**Fibroblast growth factor 17 (FGF17), Homo sapiens**

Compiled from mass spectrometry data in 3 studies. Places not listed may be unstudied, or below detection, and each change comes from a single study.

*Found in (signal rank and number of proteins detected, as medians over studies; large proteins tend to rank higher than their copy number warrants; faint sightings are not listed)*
iPSC-derived cardiac cells; no. 4200 of 6800 (1 study)

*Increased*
induced hepatocytes differentiated from human iPSCs in culture vs human induced pluripotent stem cells; induced hepatocytes vs iPSCs, both control: quantified only in iHep control (n=5)
human Ff-I01 iPSCs differentiated into hepatocyte-like cells in 2D culture; day 4 of differentiation vs day 0 iPSCs: 22× (n=2)
human Ff-I01 iPSCs differentiated into hepatocyte-like cells in 2D culture; day 9 of differentiation vs day 0 iPSCs: 4.4× (n=3)
human Ff-I01 iPSCs differentiated into hepatocyte-like cells in 2D culture; day 11 of differentiation vs day 0 iPSCs: 2.8× (n=3)